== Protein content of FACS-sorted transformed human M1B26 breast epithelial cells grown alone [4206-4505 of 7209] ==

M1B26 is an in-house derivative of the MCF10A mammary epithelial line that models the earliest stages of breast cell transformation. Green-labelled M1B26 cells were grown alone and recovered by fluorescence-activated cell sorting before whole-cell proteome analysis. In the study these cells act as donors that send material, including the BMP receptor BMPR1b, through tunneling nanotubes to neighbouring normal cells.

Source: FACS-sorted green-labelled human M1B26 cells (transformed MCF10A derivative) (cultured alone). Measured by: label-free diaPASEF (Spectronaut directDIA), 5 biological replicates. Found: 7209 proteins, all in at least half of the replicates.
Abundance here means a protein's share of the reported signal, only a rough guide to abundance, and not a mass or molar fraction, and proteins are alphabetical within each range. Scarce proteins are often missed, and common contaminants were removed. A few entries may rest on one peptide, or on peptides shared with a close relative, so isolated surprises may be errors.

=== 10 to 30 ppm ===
* AAK1
* AATF
* ADAM9
* ADO
* AFF4
* AGPAT1
* AKR1B10
* AKT1
* AKT1S1
* AKT2
* ALDH4A1
* ALG14
* ALG3
* ALG6
* ANKZF1
* ANO6
* APBB2
* APLP2
* ARHGAP29
* ARHGAP35
* ARHGEF12
* ARID4B
* ARMC8
* ARRB2
* ASAP3
* ATL2
* ATOX1
* ATP11C
* B2M
* B4GALT1
* BAG1
* BDKRB2
* BLOC1S1
* BRAT1
* C2CD2
* CAMLG
* CCDC90B
* CCNT1
* CDK10
* CEBPD
* CENPB
* CEP55
* CERS5
* CFAP298
* CFAP36
* CHAF1B
* CLDN1
* CLMN
* CNOT11
* CNOT8
* COG2
* COL4A2
* COMTD1
* CORO1A
* CRIPT
* CTCF
* CUTA
* CWC27
* CYBRD1
* DCP1A
* DDA1
* DLGAP4
* DNAJB4
* DNAJC1
* DTNBP1
* DTWD2
* ECT2
* EEF1A2
* ELP4
* ELP6
* EMB
* ERGIC2
* EXOC8
* FAM114A1
* FAM177A1
* FBXO3
* FBXO45
* FBXO7
* FCHO2
* FGD4
* FOSL2
* GALNT1
* GEMIN6
* GLMN
* GOLM2
* GPR108
* GPRC5A
* GPS2
* GRIPAP1
* GUF1
* HIF1AN
* HPF1
* HPS6
* HSDL1
* IFT27
* IKBKE
* INTS6
* KATNA1
* KCMF1
* KIAA1191
* KIF2C
* LAMTOR3
* LATS1
* LCMT1
* LIMK1
* LRP1
* MACROD1
* MAFG
* MALSU1
* MAP3K4
* MAPKAPK3
* MCEE
* MED25
* MED4
* METTL14
* METTL3
* MIS12
* MKRN2
* MLF2
* MLLT1
* MMAA
* MORC3
* MOSPD2
* MPG
* MPP1
* MPV17
* MPV17L2
* MRM1
* MRPL32
* MRPL51
* MRPS14
* MRTFB
* MSH3
* MSLN
* MT-CYB
* MTERF3
* MTSS2
* MYEF2
* NABP1/NABP2
* NAT14
* NBEAL2
* NCDN
* NCOR1
* NDUFA1
* NDUFA11
* NDUFAF1
* NF2
* NFRKB
* NFX1
* NKTR
* NOL8
* NOL9
* NOP9
* NOX5
* NPRL3
* NSMCE1
* NSMCE4A
* NUDT3
* NXT1
* OSBPL1A
* OSBPL2
* OSBPL8
* OSGEPL1
* OSTM1
* OXR1
* P3H4
* PALS1
* PCMTD1
* PCTP
* PCYOX1L
* PDE6D
* PDK1
* PER1
* PET100
* PEX1
* PEX2
* PEX6
* PFKFB2
* PHF23
* PHF8
* PI4KB
* PIEZO1
* PIP4K2A
* PIP4K2B
* PISD
* PLCG1
* PLEKHA1
* PNKD
* PNPLA4
* POLA2
* PPFIA1
* PPIP5K1
* PPP1R14C
* PREB
* PRNP
* PRPF39
* PRSS21
* PRUNE1
* PTDSS2
* PTPN6
* PTPRG
* PXMP2
* RAB11FIP5
* RAB6B
* RALBP1
* RAPGEF6
* RBBP9
* RBM19
* RBM3
* RETREG3
* RFX1
* RHBDD1
* RINT1
* RNASEH2B
* RNF123
* RNF14
* RPIA
* RPS6KA4
* RRP7A
* RSRC1
* SAC3D1
* SCAMP4
* SCG3
* SEC22A
* SEMA4B
* SGPP1
* SH2D4A
* SH3BP4
* SLC12A4
* SLC16A7
* SLC25A40
* SLC26A2
* SLC27A1
* SLC30A9
* SLC37A4
* SLC38A2
* SLC41A3
* SLC4A1AP
* SLC52A2
* SLC5A3
* SMARCAL1
* SMC6
* SMYD2
* SNX7
* SPEN
* SPNS1
* STRBP
* SUGP1
* TAF8
* TAF9
* TANK
* TATDN3
* TBC1D10B
* TDRP
* TERF2IP
* TIMM17A
* TIMM29
* TK1
* TLN2
* TMEM186
* TMEM201
* TMEM209
* TMEM63B
* TNS3
* TOP3B
* TOR3A
* TRAFD1
* TRAPPC12
* TRAPPC6B
* TRIM33
* TRIP4
* TRMT2A
* TRUB2
* TSPAN4
* TSR2
* TXNDC15
* TXNL4A
* TYMP
* UBE2H
* UBE2Q1
* UBE2S
* UBR7
* UBXN4
* UCKL1
* USE1
* USP8
* VAC14
* VAMP3
* WASF1
* WDR48
* WDR59
* WDTC1
* WIPF2
* WLS
* YIPF6
* YOD1
* ZFPL1
* ZMYND8
* ZNF675
* ZZEF1